**Streptomyces coelicolor SCO6211 (Uricase)**

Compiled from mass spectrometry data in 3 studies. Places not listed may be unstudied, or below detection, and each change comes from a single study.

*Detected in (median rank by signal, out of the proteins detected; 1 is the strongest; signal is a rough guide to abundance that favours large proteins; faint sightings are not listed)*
  cultured cells  #1200 of 2000 (1 study)

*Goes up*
  65 h vs 33 h after inoculation (after vs before phosphate depletion) [mycelium of Streptomyces coelicolor M1152 from batch fermentations]: 2.5× (n=3)
  strain 2H1A vs wild type [Streptomyces coelicolor colonies grown on SFM agar]: quantified only in 2H1A (n=3)
  strain 2H1I vs wild type [Streptomyces coelicolor colonies grown on SFM agar]: quantified only in 2H1I (n=3)
  strain 9H1A vs wild type [Streptomyces coelicolor colonies grown on SFM agar]: quantified only in 9H1A (n=3)